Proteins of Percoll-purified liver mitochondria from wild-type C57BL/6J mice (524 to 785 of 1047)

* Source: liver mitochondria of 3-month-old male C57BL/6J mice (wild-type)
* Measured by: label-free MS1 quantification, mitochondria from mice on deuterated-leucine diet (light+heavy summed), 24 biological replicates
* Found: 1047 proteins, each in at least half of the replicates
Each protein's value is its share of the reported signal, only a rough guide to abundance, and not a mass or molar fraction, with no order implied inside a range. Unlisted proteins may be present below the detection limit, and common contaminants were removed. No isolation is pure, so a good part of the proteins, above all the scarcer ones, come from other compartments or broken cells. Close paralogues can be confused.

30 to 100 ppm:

| gene | description | known location |
| --- | --- | --- |
| Acad10 | Acyl-CoA dehydrogenase family member 10 |  |
| Acad9 | Complex I assembly factor ACAD9, mitochondrial | mitochondrion |
| Acot3 | Acyl-coenzyme A thioesterase 3 | peroxisome |
| Acss2 | Acetyl-coenzyme A synthetase, cytoplasmic | cytoplasm and cytosol |
| Adhfe1 | Hydroxyacid-oxoacid transhydrogenase, mitochondrial | mitochondrion |
| Ak4 | Adenylate kinase 4, mitochondrial | mitochondrion |
| Akr1c13 | Aldo-keto reductase family 1 member C13 |  |
| Akr1d1 | Aldo-keto reductase family 1 member D1 | cytoplasm |
| Akr7a2 | Aflatoxin B1 aldehyde reductase member 2 | mitochondrion and Golgi |
| Aldh1a7 | Aldehyde dehydrogenase, cytosolic 1 | cytoplasm |
| Amdhd1 | Probable imidazolonepropionase |  |
| Amt | Aminomethyltransferase, mitochondrial | mitochondrion |
| Anp32a | Acidic leucine-rich nuclear phosphoprotein 32 family member A | nucleus and cytoplasm |
| Anp32b | Acidic leucine-rich nuclear phosphoprotein 32 family member B | nucleus |
| Anxa5 | Annexin A5 |  |
| Aox3 | Aldehyde oxidase 3 | cytoplasm |
| Apoe | Apolipoprotein E | secreted and extracellular space |
| Apool | MICOS complex subunit Mic27 | mitochondrion |
| Arf3/Arf1/Arf2 | ADP-ribosylation factor 3 | Golgi and cytoplasm |
| Asgr1 | Asialoglycoprotein receptor 1 | membrane |
| Atp11c | Phospholipid-transporting ATPase 11C | cell membrane and endoplasmic reticulum |
| Auh | Methylglutaconyl-CoA hydratase, mitochondrial | mitochondrion |
| Bcap31 | B-cell receptor-associated protein 31 | endoplasmic reticulum |
| Bsg | Basigin | cell membrane and photoreceptor inner segment |
| C1qbp | Complement component 1 Q subcomponent-binding protein, mitochondrial | mitochondrion and nucleus |
| Ca2 | Carbonic anhydrase 2 | cytoplasm and cell membrane |
| Ca5a | Carbonic anhydrase 5A, mitochondrial | mitochondrion |
| Cbs | Cystathionine beta-synthase | cytoplasm and nucleus |
| Ces2a | Pyrethroid hydrolase Ces2a | microsome |
| Ces2e | Pyrethroid hydrolase Ces2e | microsome |
| Clpx | ATP-dependent clpX-like chaperone, mitochondrial | mitochondrion |
| Clybl | Citramalyl-CoA lyase, mitochondrial | mitochondrion |
| Coasy | Bifunctional coenzyme A synthase | cytoplasm and mitochondrion |
| Cryzl2 | Quinone oxidoreductase-like protein 2 |  |
| Cstb | Cystatin-B | cytoplasm |
| Cth | Cystathionine gamma-lyase | cytoplasm |
| Ctsa | Lysosomal protective protein | lysosome |
| Ctsb | Cathepsin B | lysosome and melanosome |
| Cyp2a5 | Cytochrome P450 2A5 | endoplasmic reticulum and microsome membrane |
| Cyp2c50 | Cytochrome P450 2C50 | endoplasmic reticulum and microsome membrane |
| Cyp2c70 | Cytochrome P450 2C70 | endoplasmic reticulum and microsome membrane |
| Cyp4a12a | Cytochrome P450 4A12A | endoplasmic reticulum and microsome membrane |
| Cyp4v2 | Cytochrome P450 4V2 | endoplasmic reticulum |
| Cyp8b1 | 7-alpha-hydroxycholest-4-en-3-one 12-alpha-hydroxylase | endoplasmic reticulum and microsome membrane |
| Dhcr7 | 7-dehydrocholesterol reductase | endoplasmic reticulum |
| Dhdh | Trans-1,2-dihydrobenzene-1,2-diol dehydrogenase |  |
| Dhtkd1 | 2-oxoadipate dehydrogenase complex component E1 | mitochondrion |
| Dpp4 | Dipeptidyl peptidase 4 | secreted and cell membrane |
| Dsp | Desmoplakin | cell junction and desmosome |
| Eef1b | Elongation factor 1-beta |  |
| Efcab6 | EF-hand calcium-binding domain-containing protein 6 | nucleus and cytoplasm |
| Eif4a1 | Eukaryotic initiation factor 4A-I | cytoplasm and perinuclear region |
| Enpep | Glutamyl aminopeptidase | cell membrane |
| Fabp5 | Fatty acid-binding protein 5 | cytoplasm and nucleus |
| Fahd1 | Oxaloacetate tautomerase FAHD1, mitochondrial | mitochondrion and cytoplasm |
| Fahd2a | Oxaloacetate tautomerase Fahd2a, mitochondrial | mitochondrion |
| Fam136a | Protein FAM136A |  |
| Fdx1 | Adrenodoxin, mitochondrial | mitochondrion |
| Fgg | Fibrinogen gamma chain | secreted |
| Fis1 | Mitochondrial fission 1 protein | mitochondrion and peroxisome |
| Fkbp8 | Peptidyl-prolyl cis-trans isomerase FKBP8 | mitochondrion |
| Fmo1 | Flavin-containing monooxygenase 1 | endoplasmic reticulum |
| Foxred1 | FAD-dependent oxidoreductase domain-containing protein 1 | mitochondrion |
| Ftl1 | Ferritin light chain 1 | cytoplasm and cytoplasmic vesicle |
| Galm | Galactose mutarotase | cytoplasm |
| Gls2 | Glutaminase liver isoform, mitochondrial | mitochondrion |
| Glyctk | Glycerate kinase | cytoplasm |
| Gpi | Glucose-6-phosphate isomerase | cytoplasm and secreted |
| Gpt | Alanine aminotransferase 1 | cytoplasm |
| H2-D1 | H-2 class I histocompatibility antigen, D-B alpha chain | membrane |
| H4c1 | Histone H4 | nucleus and chromosome |
| H6pd | GDH/6PGL endoplasmic bifunctional protein | endoplasmic reticulum |
| Hal | Histidine ammonia-lyase |  |
| Hdlbp | Vigilin | cytoplasm and nucleus |
| Hectd1 | E3 ubiquitin-protein ligase HECTD1 |  |
| Hist1h2bp/H2bc12/H2bc4/… | Histone H2B type 1-P | nucleus and chromosome |
| Hmgb1 | High mobility group protein B1 | nucleus and cytoplasm |
| Hsd17b2 | Estradiol 17-beta-dehydrogenase 2 | endoplasmic reticulum |
| Hsd17b8 | (3R)-3-hydroxyacyl-CoA dehydrogenase | mitochondrion |
| Hsp90aa1 | Heat shock protein HSP 90-alpha | nucleus and cytoplasm |
| Htatip2 | Protein HTATIP2 | cytoplasm |
| Idh3g | Isocitrate dehydrogenase [NAD] subunit gamma 1, mitochondrial | mitochondrion |
| Isoc1 | Isochorismatase domain-containing protein 1 |  |
| Khk | Ketohexokinase |  |
| L2hgdh | L-2-hydroxyglutarate dehydrogenase, mitochondrial | mitochondrion |
| Macrod1 | ADP-ribose glycohydrolase MACROD1 | nucleus |
| Manf | Mesencephalic astrocyte-derived neurotrophic factor | secreted and endoplasmic reticulum |
| Maoa | Amine oxidase [flavin-containing] A | mitochondrion |
| Mecr | Enoyl-[acyl-carrier-protein] reductase, mitochondrial | mitochondrion |
| Micos13 | MICOS complex subunit MIC13 | mitochondrion |
| Mif | Macrophage migration inhibitory factor | secreted and cytoplasm |
| Mlec | Malectin | endoplasmic reticulum |
| Mpc2 | Mitochondrial pyruvate carrier 2 | mitochondrion |
| Mtx1 | Metaxin-1 | mitochondrion |
| Mug1 | Murinoglobulin-1 | secreted |
| Mug2 | Murinoglobulin-2 | secreted |
| Mup17 | Major urinary protein 17 | secreted |
| Naxd | ATP-dependent (S)-NAD(P)H-hydrate dehydratase | mitochondrion |
| Ndufa2 | NADH dehydrogenase [ubiquinone] 1 alpha subcomplex subunit 2 | mitochondrion |
| Ndufa7 | NADH dehydrogenase [ubiquinone] 1 alpha subcomplex subunit 7 | mitochondrion |
| Ndufab1 | Acyl carrier protein, mitochondrial | mitochondrion |
| Ndufb1 | NADH dehydrogenase [ubiquinone] 1 beta subcomplex subunit 1 | mitochondrion |
| Ndufb11 | NADH dehydrogenase [ubiquinone] 1 beta subcomplex subunit 11, mitochondrial | mitochondrion |
| Ndufb6 | NADH dehydrogenase [ubiquinone] 1 beta subcomplex subunit 6 | mitochondrion |
| Ndufs4 | NADH dehydrogenase [ubiquinone] iron-sulfur protein 4, mitochondrial | mitochondrion |
| Ndufs8 | NADH dehydrogenase [ubiquinone] iron-sulfur protein 8, mitochondrial | mitochondrion |
| Nipsnap3b | Protein NipSnap homolog 3B | cytoplasm and cytosol |
| Nit1 | Deaminated glutathione amidase | mitochondrion and cytoplasm |
| Npc2 | NPC intracellular cholesterol transporter 2 | secreted and endoplasmic reticulum |
| Nqo2 | Ribosyldihydronicotinamide dehydrogenase [quinone] | cytoplasm |
| Nucb1 | Nucleobindin-1 | Golgi and cytoplasm |
| Ociad1 | OCIA domain-containing protein 1 | endosome |
| Oxsm | 3-oxoacyl-[acyl-carrier-protein] synthase, mitochondrial | mitochondrion |
| Pa2g4 | Proliferation-associated protein 2G4 | cytoplasm and nucleus |
| Paics | Bifunctional phosphoribosylaminoimidazole carboxylase/phosphoribosylaminoimidazole succinocarboxamide synthetase |  |
| Park7 | Parkinson disease protein 7 homolog | cell membrane and cytoplasm |
| Pcyox1 | Prenylcysteine oxidase 1 | lysosome |
| Pdia5 | Protein disulfide-isomerase A5 | endoplasmic reticulum |
| Pex11b | Peroxisomal membrane protein 11B | peroxisome |
| Pex11g | Peroxisomal membrane protein 11C | peroxisome |
| Pex12 | Peroxisome assembly protein 12 | peroxisome |
| Pex13 | Peroxisomal membrane protein PEX13 | peroxisome |
| Pex26 | Peroxisome assembly protein 26 | peroxisome |
| Pgam1 | Phosphoglycerate mutase 1 |  |
| Pitrm1 | Presequence protease, mitochondrial | mitochondrion |
| Pm20d1 | N-fatty-acyl-amino acid synthase/hydrolase PM20D1 | secreted |
| Pmpcb | Mitochondrial-processing peptidase subunit beta | mitochondrion |
| Pnpla8 | Calcium-independent phospholipase A2-gamma | endoplasmic reticulum and mitochondrion |
| Ppa1 | Inorganic pyrophosphatase | cytoplasm |
| Ppa2 | Inorganic pyrophosphatase 2, mitochondrial | mitochondrion |
| Ppif | Peptidyl-prolyl cis-trans isomerase F, mitochondrial | mitochondrion |
| Prodh2 | Hydroxyproline dehydrogenase |  |
| Psma5 | Proteasome subunit alpha type-5 | cytoplasm and nucleus |
| Pzp | Pregnancy zone protein | secreted |
| Rab18 | Ras-related protein Rab-18 | endoplasmic reticulum and Golgi |
| Rab1a | Ras-related protein Rab-1A | Golgi and endoplasmic reticulum |
| Rac1/Rac2/Rac3 | Ras-related C3 botulinum toxin substrate 1 | cell membrane and melanosome |
| Rdh11 | Retinol dehydrogenase 11 | endoplasmic reticulum |
| Reep6 | Receptor expression-enhancing protein 6 | endoplasmic reticulum and cytoplasmic vesicle |
| Rhot1 | Mitochondrial Rho GTPase 1 | mitochondrion |
| Rmdn2 | Regulator of microtubule dynamics protein 2 | membrane and cytoplasm |
| Rmdn3 | Regulator of microtubule dynamics protein 3 | mitochondrion and cytoplasm |
| Rpl15 | Large ribosomal subunit protein eL15 | cytoplasm |
| Rpl28 | Large ribosomal subunit protein eL28 | cytoplasm |
| Rpl32 | Large ribosomal subunit protein eL32 | cytoplasm |
| Rpl35a | Large ribosomal subunit protein eL33 | cytoplasm |
| Rpl36 | Large ribosomal subunit protein eL36 | cytoplasm and cytosol |
| Rpl38 | Large ribosomal subunit protein eL38 | cytoplasm |
| Rps11 | Small ribosomal subunit protein uS17 | cytoplasm and nucleus |
| Rps12 | Small ribosomal subunit protein eS12 | nucleus and nucleolus |
| Rps14 | Small ribosomal subunit protein uS11 | cytoplasm and nucleus |
| Rps15a | Small ribosomal subunit protein uS8 | cytoplasm and nucleus |
| Rps17 | Small ribosomal subunit protein eS17 | cytoplasm and nucleus |
| Rps19 | Small ribosomal subunit protein eS19 | cytoplasm and nucleus |
| Rps20 | Small ribosomal subunit protein uS10 | cytoplasm |
| Rps27 | Small ribosomal subunit protein eS27 | cytoplasm and nucleus |
| Rps5 | Small ribosomal subunit protein uS7 | cytoplasm and nucleus |
| Rps7 | Small ribosomal subunit protein eS7 | cytoplasm and cytoskeleton |
| Sacs | Sacsin | cytoplasm |
| Samm50 | Sorting and assembly machinery component 50 homolog | mitochondrion and cytoplasm |
| Scarb2 | Lysosome membrane protein 2 | lysosome |
| Scd1 | Acyl-CoA desaturase 1 | endoplasmic reticulum and microsome membrane |
| Scpep1 | Retinoid-inducible serine carboxypeptidase | secreted |
| Sdhc | Succinate dehydrogenase cytochrome b560 subunit, mitochondrial | mitochondrion |
| Selenbp1 | Methanethiol oxidase | nucleus and cytoplasm |
| Serhl | Serine hydrolase-like protein | cytoplasm and perinuclear region |
| Serpina1d | Alpha-1-antitrypsin 1-4 | secreted |
| Sfxn2 | Sideroflexin-2 | mitochondrion |
| Sfxn3 | Sideroflexin-3 | mitochondrion |
| Shmt1 | Serine hydroxymethyltransferase, cytosolic | cytoplasm |
| Slc25a12 | Electrogenic aspartate/glutamate antiporter SLC25A12, mitochondrial | mitochondrion |
| Slc2a2 | Solute carrier family 2, facilitated glucose transporter member 2 | cell membrane |
| Slco1a1 | Solute carrier organic anion transporter family member 1A1 | basolateral cell membrane |
| Spr | Sepiapterin reductase | cytoplasm |
| Stard10 | START domain-containing protein 10 | cell projection and cilium |
| Sult1a1 | Sulfotransferase 1A1 | cytoplasm |
| Taldo1 | Transaldolase | nucleus and cytoplasm |
| Tecr | Very-long-chain enoyl-CoA reductase | endoplasmic reticulum |
| Timm44 | Mitochondrial import inner membrane translocase subunit TIM44 | mitochondrion |
| Tmed9 | Transmembrane emp24 domain-containing protein 9 | endoplasmic reticulum and Golgi |
| Tmem256 | Transmembrane protein 256 | membrane |
| Tpp1 | Tripeptidyl-peptidase 1 | lysosome and melanosome |
| Tuba4a | Tubulin alpha-4A chain | cytoplasm and cytoskeleton |
| Tubb5 | Tubulin beta-5 chain | cytoplasm and cytoskeleton |
| Txnrd2 | Thioredoxin reductase 2, mitochondrial | mitochondrion |
| Tysnd1 | Peroxisomal leader peptide-processing protease | peroxisome |
| Uba1 | Ubiquitin-like modifier-activating enzyme 1 | cytoplasm and mitochondrion |
| Uroc1 | Urocanate hydratase |  |
| Vapa | Vesicle-associated membrane protein-associated protein A | endoplasmic reticulum and cell membrane |
| Vapb | Vesicle-associated membrane protein-associated protein B | endoplasmic reticulum |
| Vtn | Vitronectin | secreted and extracellular space |
| Ywhae | 14-3-3 protein epsilon | nucleus and cytoplasm |

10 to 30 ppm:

| symbol | protein name | known location |
| --- | --- | --- |
| Abcd1 | ATP-binding cassette sub-family D member 1 | peroxisome and mitochondrion |
| Abcd2 | ATP-binding cassette sub-family D member 2 | peroxisome |
| Actn4 | Alpha-actinin-4 | nucleus and cytoplasm |
| Afg3l2 | Mitochondrial inner membrane m-AAA protease component AFG3L2 | mitochondrion |
| Anpep | Aminopeptidase N | cell membrane |
| Apoo | MICOS complex subunit Mic26 | mitochondrion and endoplasmic reticulum |
| Aqp1 | Aquaporin-1 | cell membrane |
| Atl3 | Atlastin-3 | endoplasmic reticulum |
| Cbr1 | Carbonyl reductase [NADPH] 1 | cytoplasm |
| Cct5 | T-complex protein 1 subunit epsilon | cytoplasm and cytoskeleton |
| Cct7 | T-complex protein 1 subunit eta | cytoplasm |
| Chchd2 | Coiled-coil-helix-coiled-coil-helix domain-containing protein 2 | nucleus and mitochondrion |
| Clpp | ATP-dependent Clp protease proteolytic subunit, mitochondrial | mitochondrion |
| Coq9 | Ubiquinone biosynthesis protein COQ9, mitochondrial | mitochondrion |
| Cyp3a11/Cyp3a41a | Cytochrome P450 3A11 | endoplasmic reticulum and microsome membrane |
| Cyp4f14 | Leukotriene-B4 omega-hydroxylase 3 | endoplasmic reticulum and microsome membrane |
| Cyp7b1 | Cytochrome P450 7B1 | endoplasmic reticulum and microsome membrane |
| Dad1 | Dolichyl-diphosphooligosaccharide--protein glycosyltransferase subunit DAD1 | endoplasmic reticulum |
| Ddo | D-aspartate oxidase | peroxisome and cytoplasm |
| Dglucy | D-glutamate cyclase, mitochondrial | mitochondrion |
| Dnaja3 | DnaJ homolog subfamily A member 3, mitochondrial | mitochondrion and cytoplasm |
| Dstn | Destrin |  |
| Eef1g | Elongation factor 1-gamma |  |
| Endog | Endonuclease G, mitochondrial | mitochondrion |
| Faah | Fatty-acid amide hydrolase 1 | endoplasmic reticulum and Golgi |
| Gaa | Lysosomal alpha-glucosidase | lysosome |
| Gamt | Guanidinoacetate N-methyltransferase | cell projection and microvillus |
| Gclc | Glutamate--cysteine ligase catalytic subunit |  |
| Gnai2 | Guanine nucleotide-binding protein G(i) subunit alpha-2 | cytoplasm and cytoskeleton |
| Gnb2 | Guanine nucleotide-binding protein G(I)/G(S)/G(T) subunit beta-2 | cytoplasm and perinuclear region |
| Gpd1l | Glycerol-3-phosphate dehydrogenase 1-like protein | cytoplasm |
| Gsr | Glutathione reductase, mitochondrial | mitochondrion and cytoplasm |
| Gsta2/Gsta1 | Glutathione S-transferase A2 |  |
| Gstm2 | Glutathione S-transferase Mu 2 | cytoplasm |
| H2ac12/H2aj/H2ac20/… | Histone H2A type 1-H | nucleus and chromosome |
| Hint1 | Adenosine 5'-monophosphoramidase HINT1 | cytoplasm and nucleus |
| Hnrnpk | Heterogeneous nuclear ribonucleoprotein K | cytoplasm and nucleus |
| Iah1 | Isoamyl acetate-hydrolyzing esterase 1 homolog |  |
| Iigp1 | Interferon-inducible GTPase 1 | cytoplasm and nucleus |
| Iqgap2 | Ras GTPase-activating-like protein IQGAP2 |  |
| Irgm1 | Immunity-related GTPase family M protein 1 | Golgi and cell membrane |
| Kgd4 | Alpha-ketoglutarate dehydrogenase component 4 | mitochondrion |
| Kynu | Kynureninase | cytoplasm and cytosol |
| Lyrm4 | LYR motif-containing protein 4 | mitochondrion and nucleus |
| Mix23 | Protein MIX23 |  |
| Mogs | Mannosyl-oligosaccharide glucosidase | endoplasmic reticulum |
| Mrrf | Ribosome-recycling factor, mitochondrial | mitochondrion |
| Mtx2 | Metaxin-2 | mitochondrion |
| Naxe | NAD(P)H-hydrate epimerase | mitochondrion and secreted |
| Ociad2 | OCIA domain-containing protein 2 | endosome and mitochondrion |
| Ostc | Oligosaccharyltransferase complex subunit OSTC | endoplasmic reticulum and membrane |
| Pdhx | Pyruvate dehydrogenase protein X component, mitochondrial | mitochondrion |
| Pex7 | Peroxisomal targeting signal 2 receptor | cytoplasm and cytosol |
| Pmpca | Mitochondrial-processing peptidase subunit alpha | mitochondrion |
| Poldip2 | Polymerase delta-interacting protein 2 | mitochondrion and nucleus |
| Pon3 | Serum paraoxonase/lactonase 3 | secreted and extracellular space |
| Ppt1 | Palmitoyl-protein thioesterase 1 | lysosome and secreted |
| Prkcsh | Glucosidase 2 subunit beta | endoplasmic reticulum |
| Ran/Rasl2-9 | GTP-binding nuclear protein Ran | nucleus and cytoplasm |
| Rps21 | Small ribosomal subunit protein eS21 | cytoplasm and cytosol |
| Sar1b | Small COPII coat GTPase SAR1B | endoplasmic reticulum and Golgi |
| Sephs2 | Selenide, water dikinase 2 |  |
| Slc31a1 | High affinity copper uptake protein 1 | cell membrane and early endosome membrane |
| Stt3a | Dolichyl-diphosphooligosaccharide--protein glycosyltransferase subunit STT3A | endoplasmic reticulum |
| Thrsp | Thyroid hormone-inducible hepatic protein | nucleus and cytoplasm |
| Timm50 | Mitochondrial import inner membrane translocase subunit TIM50 | mitochondrion |
| Tomm40 | Mitochondrial import receptor subunit TOM40 homolog | mitochondrion |
| Tpt1 | Translationally-controlled tumor protein | cytoplasm |
| Ttr | Transthyretin | secreted |
| Ugdh | UDP-glucose 6-dehydrogenase |  |